PLXNB1 Plexin-B1, Homo sapiens [O43157]

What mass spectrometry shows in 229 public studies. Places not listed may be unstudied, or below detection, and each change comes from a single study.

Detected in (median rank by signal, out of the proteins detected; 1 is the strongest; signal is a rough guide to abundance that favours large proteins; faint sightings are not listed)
- frontal lobe | #83 of 3000 (1 study)
- kidney organoids | #330 of 3500 (1 study)
- skin dermal-epidermal junction | #220 of 920 (1 study)
- iPSC-derived neural cells | #970 of 8300 (1 study)
- differentiated neural progenitor cells | #900 of 5900 (1 study)
- iPSC-derived neuronal cells | #1500 of 7600 (1 study)
- blood plasma | #490 of 840 (3 studies, 160 to 520)
- motor cortex | #990 of 3000 (1 study)
- cerebrospinal fluid | #630 of 1200 (8 studies, middle half 500 to 660)
- hippocampus | #1300 of 4200 (3 studies, 900 to 1900)
- prefrontal cortex | #1900 of 8500 (1 study)
- CA1 region of hippocampus | #1500 of 5300 (1 study)
- perirhinal cortex | #1500 of 4900 (1 study)
- olfactory bulb | #1200 of 3000 (2 studies, 1100 to 1400)
- astrocytes (Homo sapiens with Human immunodeficiency virus 1 with Severe acute respiratory syndrome coronavirus 2) | #1700 of 5600 (1 study)
- white matter | #1400 of 3600 (3 studies, 1200 to 1700)
- substantia nigra | #1700 of 5000 (2 studies, 1500 to 1900)
- entorhinal cortex | #1700 of 4800 (1 study)
- interventricular septum | #1800 of 5400 (1 study)
- astrocytes (Homo sapiens with Severe acute respiratory syndrome coronavirus 2) | #1800 of 5600 (1 study)
- brain | #1700 of 4500 (4 studies, 1100 to 2100)
- high-grade glioma | #1800 of 4600 (1 study)
- Huh7 cells (Homo sapiens with SARS coronavirus) | #2100 of 6500 (1 study)
- astrocytes | #2000 of 5600 (1 study)
- organotypic epidermis | #2200 of 6700 (1 study)
- ARPE-19 cells | #2400 of 8300 (1 study)
- temporal artery | #1800 of 4200 (1 study)
- iPSC-derived cortical neurons | #2100 of 5500 (2 studies, 1300 to 2900)
- Huh7 cells (Homo sapiens with MERS coronavirus) | #2400 of 6900 (1 study)
- cerebral cortex | #2200 of 5500 (4 studies, 1700 to 2700)
- N/TERT-1 keratinocytes | #2400 of 6900 (1 study)
- brainstem | #1900 of 4000 (1 study)
- proximal tubular epithelial cells | #2400 of 6400 (1 study)
- parietal cortex | #1800 of 3700 (1 study)
- occipital artery | #2000 of 4200 (1 study)
- cerebellum | #1900 of 3700 (5 studies, 1100 to 2500)
- pluripotent stem cell-derived neurons | #2000 of 4100 (1 study)
- kidney tubulointerstitium | #2600 of 6800 (1 study)
- retinal pigment epithelium | #2700 of 7100 (1 study)
- urine | #1500 of 2300 (2 studies, 1300 to 1800)
- occipital cortex | #2000 of 3800 (1 study)
- hippocampal graft (Homo sapiens with Mus musculus) | #2800 of 7600 (1 study)
- cardiac organoids | #2700 of 6600 (1 study)
- temporal lobe | #2000 of 3800 (1 study)
- dentate gyrus | #2300 of 4900 (1 study)
- cerebral organoids | #2900 of 7200 (4 studies, 2100 to 4200)
- urothelial cells | #2900 of 7500 (1 study)
- iPSC-derived neurons | #2900 of 7500 (4 studies, 2400 to 5000)
- urothelial cells (Homo sapiens with BK polyomavirus) | #2900 of 7500 (1 study)
- craniopharyngioma | #2500 of 5300 (1 study)
- premotor cortex | #2100 of 3700 (1 study)
- frontal cortex | #2200 of 3900 (4 studies, 1800 to 2500)
- MRC-5 cells | #2700 of 5900 (1 study)
- medulla oblongata | #1900 of 2900 (1 study)
- iPSC-derived retinal pigment epithelium | #3100 of 7600 (1 study)
- hepatocyte-like cells | #2000 of 3300 (1 study)
- kidney | #2900 of 6400 (1 study)
- kidney tubular epithelial cells | #3500 of 9200 (1 study)
- Huh7 cells (Homo sapiens with Severe acute respiratory syndrome coronavirus 2) | #3200 of 7600 (1 study)
- MRC-5 cells (Homo sapiens with Simian adenovirus Y25 with Severe acute respiratory syndrome coronavirus 2) | #2900 of 5900 (1 study)
- renal proximal tubular epithelial cells | #3300 of 7500 (1 study)
- synovial fibroblasts | #3000 of 6000 (1 study)
- MEL202 R625G-DEG cells | #3400 of 7900 (1 study)
- SaOS-2 cells | #3200 of 7000 (1 study)
- iPSC-derived astrocytes (Homo sapiens with JC polyomavirus) | #3400 of 7600 (1 study)
- induced neurons | #3300 of 7000 (4 studies, 2200 to 4500)
- bronchial epithelial cells | #2900 of 5500 (1 study)
- temporal cortex | #2700 of 4800 (2 studies, 2500 to 3000)
- cultured breast cell line | #3400 of 6900 (1 study)
- renal proximal tubular epithelial cells (Homo sapiens with BK polyomavirus) | #3500 of 7500 (1 study)
- induced hepatocytes | #3100 of 5900 (1 study)
- subcutaneous adipose tissue | #2800 of 4800 (2 studies, 2400 to 3200)
- VL-17A cells | #3300 of 6100 (1 study)
- cortical organoids | #2900 of 4900 (3 studies, 2600 to 3100)
- hepatocytes | #3000 of 5200 (2 studies, 2400 to 3600)
- kidney tubules | #3000 of 5000 (1 study)
- embryoid bodies | #3600 of 7200 (1 study)
- medulloblastoma | #3900 of 8200 (1 study)
- bronchial epithelial cells (Homo sapiens with Severe acute respiratory syndrome-related coronavirus) | #3200 of 5400 (1 study)
- embryonic stem cells | #4100 of 9000 (3 studies, 3600 to 4200)
- medulloblastoma tumor | #3900 of 8300 (1 study)
- colorectal cancer organoids | #3400 of 6200 (1 study)
- GP2d cells | #3600 of 6700 (1 study)
- iPSC-derived dopaminergic neurons | #4200 of 8800 (1 study)
- HepG2 cells | #4000 of 8000 (8 studies, middle half 3100 to 4400)
- LS180 cells | #4600 of 11000 (1 study)
- brain organoids (Homo sapiens with Oropouche virus) | #3200 of 5200 (1 study)
- bronchial epithelial cells (Homo sapiens with Severe acute respiratory syndrome coronavirus 2) | #3300 of 5400 (1 study)
- liver | #3300 of 5400 (8 studies, middle half 3000 to 3800)
- telencephalic organoids | #3500 of 5900 (1 study)
- MCF10A cells | #3800 of 6800 (4 studies, 2500 to 6400)
- SK-BR-3 cells | #3400 of 5600 (1 study)
- IMR-90 cells | #4300 of 8500 (1 study)
- iPSC-derived astrocytes | #3900 of 6800 (4 studies, 2000 to 4100)
- iPSC-derived cardioids | #3200 of 4600 (1 study)
- kidney cortex | #3700 of 6200 (1 study)
- induced pluripotent stem cells | #4200 of 7700 (10 studies, middle half 3700 to 4600)
- skin tumor | #3900 of 6500 (1 study)
- D283 Med cells | #4700 of 9600 (1 study)
- patient-derived tumoroids | #3900 of 6600 (1 study)
- A549 cells (Homo sapiens with Influenza A virus) | #4500 of 8600 (1 study)
- BT-20 cells | #4400 of 8100 (1 study)
- 293T cells (Homo sapiens with Severe acute respiratory syndrome coronavirus 2) | #4300 of 7600 (1 study)
- NCI-H292 cells | #3900 of 6000 (1 study)
- dermal fibroblasts | #4200 of 7100 (2 studies, 3800 to 4600)
- Huh7 cells | #4400 of 7600 (5 studies, 2200 to 4500)
- hepatic stellate cells | #4000 of 6400 (1 study)
- thoracic aorta | #4200 of 6800 (1 study)
- Panc 10.05 cells | #3800 of 5500 (1 study)
- 293T cells | #4400 of 7600 (1 study)
- A549 cells | #4600 of 7900 (1 study)
- OVCAR-3 cells | #4800 of 8700 (2 studies, 3600 to 6000)
- hESC-derived organoids | #4400 of 7200 (1 study)
- KYSE-270 cells | #4700 of 8300 (1 study)
- skin organoid epidermis | #4400 of 7100 (1 study)
- breast | #4500 of 7300 (1 study)
- mesangial cells | #4400 of 6800 (1 study)
- T47D cells | #4400 of 6900 (1 study)
- ovarian tumor | #4900 of 8100 (2 studies, 4700 to 5000)
- pancreas | #4300 of 6200 (1 study)
- placenta barrier model | #4600 of 7000 (1 study)
- JJN-3 cells | #5100 of 8400 (1 study)
- iPSC-derived cardiomyocytes | #5800 of 11000 (1 study)
- foreskin fibroblasts | #4800 of 7200 (1 study)
- SH-SY5Y cells | #5300 of 9000 (4 studies, 5100 to 6300)
- lung | #5700 of 9800 (2 studies, 5000 to 6300)
- Mast97 cells | #5400 of 8700 (1 study)
- KCNR cells | #5400 of 8700 (1 study)
- pancreatic tumor | #5100 of 7600 (1 study)
- MAST109 cells | #5500 of 8700 (1 study)
- SW620 cells | #5400 of 7900 (1 study)
- HT-29 cells | #6100 of 9400 (2 studies, 5800 to 6400)
- MDA-MB-468 cells | #6600 of 11000 (1 study)
- lentoid bodies | #5900 of 8700 (1 study)
- head and neck squamous cell carcinoma tumor | #6100 of 9200 (1 study)
- HCT116 cells | #6700 of 11000 (1 study)
- Merkel cell carcinoma xenograft tumor (Homo sapiens with Mus musculus) | #6700 of 11000 (1 study)
- NCI-H660 cells | #6400 of 9500 (1 study)
- 1321N1 cells | #7000 of 11000 (1 study)
- SK-MEL-28 cells | #7200 of 11000 (1 study)

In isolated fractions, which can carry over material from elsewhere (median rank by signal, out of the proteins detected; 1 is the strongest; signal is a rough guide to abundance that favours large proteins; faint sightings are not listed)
- N/TERT keratinocytes, cell surface | #190 of 2800 (1 study)
- retinal pigment epithelium, mitochondria-enriched fraction | #320 of 4100 (1 study)
- RS4;11 cells, cell surface | #260 of 2600 (1 study)
- blood plasma, extracellular vesicles | #190 of 930 (1 study)
- SEM cells, cell surface | #310 of 2400 (1 study)
- spinal cord, synaptoneurosomes | #480 of 5500 (1 study)
- HaCaT cells, cell surface | #250 of 1100 (1 study)
- white matter, extracellular vesicles | #470 of 3500 (1 study)
- KOPN-8 cells, cell surface | #370 of 2100 (1 study)
- TOM-1 cells, cell surface | #410 of 2300 (1 study)
- iPSC-derived astrocytes, extracellular vesicles | #540 of 3600 (1 study)
- pancreatic stellate cells, cell surface | #400 of 1800 (1 study)
- REH cells, cell surface | #460 of 2300 (1 study)
- SUP-B15 cells, cell surface | #520 of 2300 (1 study)
- iPSC-derived astrocytes, extracellular vesicles (Homo sapiens with JC polyomavirus) | #670 of 3600 (1 study)
- BV-173 cells, cell surface | #560 of 2500 (1 study)
- HepG2 cells, mitochondria | #460 of 1700 (1 study)
- blood plasma, depleted of abundant proteins | #520 of 2000 (2 studies, 230 to 800)
- plasma cells, cell surface | #740 of 3500 (1 study)
- angular gyrus, sarkosyl-insoluble fraction | #1300 of 7500 (1 study)
- cerebral cortex, synaptoneurosomes | #1500 of 5400 (1 study)
- A549 cells, late endosomes (Homo sapiens with Influenza A virus) | #1800 of 7200 (1 study)
- A549 cells, early endosomes (Homo sapiens with Influenza A virus) | #1900 of 7400 (1 study)

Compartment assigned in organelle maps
- plasma membrane | fibroblasts, U2OS cells, liver, SGBS adipocytes, SGBS preadipocytes, iNeurons

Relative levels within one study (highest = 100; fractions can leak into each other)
- biliary tract cancer cell lines 100, endometrium cancer cell lines 93, liver cancer cell lines 74, ovary cancer cell lines 72, down to pleura cancer cell lines 26
- SK-BR-3 cells 100, HCC1569 cells 83, HCC1187 cells 70, HCC1937 cells 65, down to BT-549 cells 51
- SUM185PE cells 100, MDA-MB-453 cells 53, HCC1937 cells 49, HCC2157 cells 46, down to MDA-MB-231 cells 33
- hepatocytes 100, hepatic stellate cells 17, Kupffer cells 5
- RS4;11 cells cell surface 100, SEM cells cell surface 87, TOM-1 cells cell surface 76, KOPN-8 cells cell surface 59, down to EBV B lymphoblastoid cells cell surface 18
- Kasumi-10 cells 100, RCH-ACV cells 93, NALM-16 cells 92, Kasumi-9 cells 90, down to HPB-ALL cells 28
- fractions of DiFi cells: extracellular vesicles 100, heavy extracellular vesicles 11

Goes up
- brain tissue from human donors | c9+FTLD-TDP vs healthy control | 1.7x (n=10)
- human cerebral organoids derived from stem cells | day 43 vs day 0 of differentiation | 1.4x (n=4)
- human cerebral organoids derived from stem cells | day 70 vs day 0 of differentiation | 1.4x (n=4)
- human cerebral organoids derived from stem cells | day 120 vs day 0 of differentiation | 1.4x (n=4)
- cerebrospinal fluid from human patients | subarachnoid hemorrhage vs control | 1.6x (n=4)
- 10-week cortical organoids differentiated from human induced pluripotent stem cells vs human induced pluripotent stem cells (UCLiOO017-A-1 line) | cortical organoids (IDMA medium) vs undifferentiated iPSCs | 2.5x (n=3)
- laser-capture microdissected dentate gyrus of human hippocampus | semantic dementia vs non-demented controls | 1.5x (n=15)
- human neural stem cells differentiated in culture for 14 days vs human neural stem cells in culture | 14 days of differentiation (PBS) vs undifferentiated | 2.6x (n=3)
- human neocortex-derived neuroepithelial stem cell cultures | 30 days of differentiation vs undifferentiated stem cells | 10x (n=3)
- human neocortex-derived neuroepithelial stem cell cultures | 60 days of differentiation vs undifferentiated stem cells | 13x (n=3)
- human neocortex-derived neuroepithelial stem cell cultures | 90 days of differentiation vs undifferentiated stem cells | 12x (n=3)
- human neocortex-derived neuroepithelial stem cell cultures | 120 days of differentiation vs undifferentiated stem cells | 4.4x (n=2)
- human HCC827 lung adenocarcinoma cells | gefitinib-resistant HCC827/GR vs parental HCC827 | quantified only in GR resistant (n=3)
- NP-40-soluble fraction of human IMR90 lung fibroblasts | replicative senescent vs proliferative, both ATP-supplemented | 1.6x (n=4)
- human hiPSC-derived Ngn2-induced neurons vs human hiPSCs | Ngn2-induced neurons (18 days) vs hiPSCs | 2.2x (n=2)
- human iPSC-derived NGN2-induced glial-free excitatory neurons (igNeurons) differentiated from iPSCs | 9 days of differentiation vs undifferentiated iPSCs | 1.8x (n=3)
- human iPSC-derived NGN2-induced glial-free excitatory neurons (igNeurons) differentiated from iPSCs | day 40 neurons vs undifferentiated iPSCs | 2.9x (n=3)
- human iPSC-derived cells carrying doxycycline-inducible NGN2, cultured feeder-free | day 14 of neuronal induction vs undifferentiated iPSCs | 1.5x (n=3)
- human induced pluripotent stem cells differentiated into keratinocytes in culture | day 17 of differentiation vs day 0 | 2.7x (n=5)
- human KOLF2.1J iPSCs differentiated into neurons in culture | day 7 of neuronal differentiation vs undifferentiated iPSCs | 1.6x (n=5)
- human KOLF2.1J iPSCs differentiated into neurons in culture | day 10 of neuronal differentiation vs undifferentiated iPSCs | 1.6x (n=5)
- human KOLF2.1J iPSCs differentiated into neurons in culture | day 14 of neuronal differentiation vs undifferentiated iPSCs | 1.8x (n=5)
- human KOLF2.1J iPSCs differentiated into neurons in culture | day 21 of neuronal differentiation vs undifferentiated iPSCs | 1.8x (n=5)
- human KOLF2.1J iPSCs differentiated into neurons in culture | day 28 of neuronal differentiation vs undifferentiated iPSCs | 1.7x (n=5)
- human Ff-I01 iPSCs differentiated into hepatocyte-like cells in 2D culture | day 11 of differentiation vs day 0 iPSCs | 1.7x (n=3)
- human Ff-I01 iPSCs differentiated into hepatocyte-like cells in 2D culture | day 13 of differentiation vs day 0 iPSCs | 2.7x (n=3)
- human Ff-I01 iPSCs differentiated into hepatocyte-like cells in 2D culture | day 17 of differentiation vs day 0 iPSCs | 6x (n=2)
- human Ff-I01 iPSCs differentiated into hepatocyte-like cells in 2D culture | day 21 of differentiation vs day 0 iPSCs | 2.6x (n=3)
- immortalized human KM155C25 skeletal muscle satellite cells | differentiation day 1 (24 h) vs proliferating myoblasts (day -1) | 1.5x (n=3)
- immortalized human KM155C25 skeletal muscle satellite cells | differentiation day 2 (48 h) vs proliferating myoblasts (day -1) | 1.7x (n=3)
- immortalized human KM155C25 skeletal muscle satellite cells | differentiation day 3 (72 h) vs proliferating myoblasts (day -1) | 2.3x (n=3)
- immortalized human KM155C25 skeletal muscle satellite cells | differentiation day 4 (96 h) vs proliferating myoblasts (day -1) | 3.2x (n=3)
- fresh-frozen tumour tissue from patients with liver or bile duct cancers | hepatocellular carcinoma vs intrahepatic cholangiocarcinoma on normal liver | 3.2x (n=6)
- human LUHMES cells differentiated towards neurons in culture | day 15 of differentiation vs day 0, wild type | quantified only in WT day 15 (n=3)
- human MCF7 breast cancer cells | long-term estrogen-deprived (LTED) cells in their own estrogen-free medium vs parental cells in normal medium | 2x (n=3)
- human mesenchymal stem cells during induced adipogenic differentiation | day 2 vs day 0 of adipogenic induction, no inhibitor | 2.6x (n=3)
- human ReNcell neural stem cells differentiated into neurons | day 3 vs day 0 of neuronal induction, 2D culture | 2.6x (n=2)
- human ReNcell neural stem cells differentiated into neurons | day 8 vs day 0 of neuronal induction, 2D culture | 3.6x (n=2)
- human ReNcell neural stem cells differentiated into neurons | day 18 vs day 0 of neuronal induction, 2D culture | 3.2x (n=2)
- human ReNcell neural stem cells differentiated into neurons | day 3 vs day 0 of neuronal induction, 3D culture | 1.9x (n=2); this study has 2 more such comparisons
- human SEM B-cell acute lymphoblastic leukemia cells carrying an auxin-inducible degron on CTCF | CTCF degradation by IAA (48 h) vs untreated | 1.3x (n=3)
- human SH-SY5Y neuroblastoma cells | differentiated vs undifferentiated, wild type | quantified only in Diff WT (n=3)
- human SH-SY5Y neuroblastoma cells | retinoic acid in 10% FBS for 6 days vs undifferentiated | 3.3x (n=3)
- human SH-SY5Y neuroblastoma cells | retinoic acid in 3% FBS for 6 days vs undifferentiated | 2.5x (n=3)
- human SH-SY5Y neuroblastoma cells | differentiation for 10 days vs undifferentiated, wild type | 3.1x (n=3)
- laser-microdissected grey matter of temporal cortex from human post-mortem brain | semantic dementia vs non-demented controls | 2x (n=22)
- human WI-38 fibroblast cells | aging vs control | 3.6x

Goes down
- human 22Rv1 prostate cancer cells vs human RWPE-1 benign prostate epithelial cells | 22Rv1 prostate cancer cells vs benign RWPE-1 cells, both in MEM | quantified only in RWPE-1 MEM (n=3)
- adrenal gland tissue from children | adrenocortical tumour vs normal adrenal tissue | 1.6x (n=32)
- surgically resected breast tissue from patients with triple-negative breast cancer | triple-negative breast tumor vs matched adjacent non-tumor tissue | 1.6x (n=9)
- primary normal human bronchial epithelial cells (NHBE) grown in culture | SARS-CoV-2 infection vs mock, both vehicle-treated | 1.7x (n=6)
- patient-derived GNS166 glioma stem cells cultured as adherent neural stem cell cultures | 5 µM FRB44 vs untreated | 1.5x (n=4)
- patient-derived GNS166 glioma stem cells cultured as adherent neural stem cell cultures | 5 µM FRB56 vs untreated | 1.6x (n=4)
- immature hepatocytes (day 16 of differentiation) derived from human embryonic stem cells | HNF4A DNA-binding domain deletion vs wild type, at day 16 | 2.7x (n=4)
- H9 human embryonic stem cells differentiating into induced neurons by NGN2 induction | day 1 vs day 0 of neuronal differentiation | 1.4x (n=2)
- H9 human embryonic stem cells differentiating into induced neurons by NGN2 induction | day 2 vs day 0 of neuronal differentiation | 2.1x (n=2)
- H9 human embryonic stem cells differentiating into induced neurons by NGN2 induction | day 4 vs day 0 of neuronal differentiation | 2.5x (n=2)
- H9 human embryonic stem cells differentiating into induced neurons by NGN2 induction | day 6 vs day 0 of neuronal differentiation | 1.6x (n=2)
- H9 human embryonic stem cells differentiating into induced neurons by NGN2 induction | day 8 vs day 0 of neuronal differentiation | 1.4x (n=2)
- small extracellular vesicles from the supernatant of human iPSC-derived astrocytes | JC polyomavirus infection (day 14) vs mock infection | 1.7x (n=4)
- small extracellular vesicles from the supernatant of human iPSC-derived astrocytes | JC polyomavirus infection (day 21) vs mock infection | 2x (n=4)
- small extracellular vesicles from the supernatant of human iPSC-derived astrocytes | JC polyomavirus infection (day 28) vs mock infection | 1.8x (n=4)
- small extracellular vesicles from the supernatant of human iPSC-derived astrocytes | TNFα and IL-1β stimulation (14 days) vs unstimulated | 1.7x (n=5)
- human iPSC-derived cardiomyocytes | day 60 vs day 5 of maturation, cTnC D65A mutant | quantified only in D65A day 5 (n=3)
- human iPSC-derived endothelial cells vs human induced pluripotent stem cells | iPSC-derived endothelial cells (day 21) vs undifferentiated iPSCs | 3x (n=3)
- human induced pluripotent stem cells differentiated into keratinocytes in culture | passage 0 vs day 17 of differentiation | 1.7x (n=5)
- human KOLF2.1J iPSCs differentiated into neurons in culture | day 3 of neuronal differentiation vs undifferentiated iPSCs | 2.2x (n=5)
- human Ff-I01 iPSCs differentiated into hepatocyte-like cells in 2D culture | day 4 of differentiation vs day 0 iPSCs | 1.5x (n=2)
- liver tissue from patients with hepatocellular carcinoma | hepatocellular carcinoma tumor vs adjacent non-tumor tissue | 1.8x (n=124)
- human LNCaP prostate cancer cells vs human RWPE-1 benign prostate epithelial cells | LNCaP prostate cancer cells vs benign RWPE-1 cells, both in MEM | 1.9x (n=3)
- membrane proteins from human lung adenocarcinoma cell lines | CL1-5 cell line vs CL1-0 cell line | quantified only in CL1-0 (n=3)
- human MCF10A cells | TGF-β1 (10 days) vs untreated | 1.4x (n=2)
- human PSN1 pancreatic cancer cells | JNJ-64619178 plus indisulam (96 h) vs DMSO | 3.1x (n=8)
- human induced pluripotent stem cell-derived retinal pigment epithelium monolayers | 12 h after enzymatic dissociation vs undissociated monolayer | 1.3x (n=3)
- human induced pluripotent stem cell-derived retinal pigment epithelium monolayers | 48 h after enzymatic dissociation vs undissociated monolayer | 1.4x (n=3)
- tissue-engineered human veins | reconditioning with whole blood vs decellularized | 1.5x (n=15)

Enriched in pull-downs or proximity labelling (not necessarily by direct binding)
- streptavidin pull-downs of surface proximity-biotinylated proteins from human BLM melanoma cells | anti-PD-L1 proximity biotinylation pull-down vs IgG1 isotype control | 3.1x (n=3)
- StcE E447D mucin pull-downs from human Capan-2 pancreatic cancer cell lysate vs human Capan-2 pancreatic cancer cell lysate | StcE E447D pull-down vs unenriched lysate | 4500x (n=3)
- cell surface of human 293T cells | biotinylated glycoproteins vs non-biotinylated background, parental cells | 120x (n=4)
- cell surface of human 293T cells | biotinylated glycoproteins vs non-biotinylated background, TECPR2 mutant cells | 620x (n=4)
- StcE E447D mucin pull-downs from human OVCAR-3 ovarian cancer cell lysate vs human OVCAR-3 ovarian cancer cell lysate | StcE E447D pull-down vs unenriched lysate | 520x (n=3)
- streptavidin pull-downs from patient-derived glioblastoma culture U3047MG | endocytosed biotinylated capture vs control capture, hypoxia | 7.7x (n=3)
- streptavidin pull-downs from patient-derived glioblastoma culture U3017MG | surface-biotinylated capture vs control capture, hypoxia | 26x (n=3)
- StcE E447D mucin pull-downs from human SK-BR-3 breast cancer cell lysate vs human SK-BR-3 breast cancer cell lysate | StcE E447D pull-down vs unenriched lysate | 4800x (n=3)
- NeutrAvidin pull-downs from polarized human T84 cell monolayers on transwell inserts | basolateral biotinylated pull-down vs non-biotinylated background | 2.4x (n=4)

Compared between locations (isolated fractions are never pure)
- cortical brain tissue of healthy adult humans | isolated cerebral vessels vs bulk cortical tissue | 3x lower (n=4)
- conditioned medium of human DiFi colorectal cancer cells | supermeres vs extracellular vesicle pellet, 3D culture | 15x higher (n=3)
- conditioned medium of human DiFi colorectal cancer cells grown in a 3D hollow-fiber bioreactor | non-vesicular fraction vs small EVs | quantified only in Small EVs (n=4)
- Homo sapiens | foreskin fibroblasts vs HS980 embryonic stem cells | 1.5x lower (n=3)
- Homo sapiens | hepatic stellate cells vs hepatocytes | 4.3x lower (n=3)
- human neural stem cells | nucleus vs cytosol | 1.5x higher (n=4)
- Homo sapiens cell surface | RS4;11 B-ALL cells vs EBV B lymphoblastoid cells | 5.6x higher (n=3)
- human SW480 colorectal cancer cells | small extracellular vesicles vs cell lysate | quantified only in SW480 sEV (n=3)
- human SW480 colorectal cancer cells | large extracellular vesicles vs cell lysate | quantified only in SW480 lEV (n=3)
- human SW620 colorectal cancer cells | small extracellular vesicles vs cell lysate | quantified only in SW620 sEV (n=3)
- human SW620 colorectal cancer cells | large extracellular vesicles vs cell lysate | quantified only in SW620 lEV (n=3)
- Homo sapiens | fibroblast-like synoviocytes vs mesenchymal stromal cells | 2.8x higher (n=5)
- Homo sapiens | visceral vs subcutaneous adipose tissue | 2.6x lower (n=32)
- Homo sapiens | whole adipose tissue vs stromal vascular fraction | 4.4x higher (n=7)

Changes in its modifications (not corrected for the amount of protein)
- S1535 phosphorylation (O43157): human HepG2 cells | 10% serum (10 min) vs untreated | 1.5x higher (n=4)